**FASN (Carrier domain-containing protein), Cavia porcellus**

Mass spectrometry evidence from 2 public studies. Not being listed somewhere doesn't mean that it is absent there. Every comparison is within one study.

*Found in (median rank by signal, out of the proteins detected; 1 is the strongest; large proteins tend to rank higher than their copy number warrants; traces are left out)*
• choroid — rank 55 of 6700 (1 study)
• retina — rank 80 of 6600 (1 study)
• sclera — rank 130 of 6100 (1 study)
• cochlea — rank 110 of 1300 (1 study)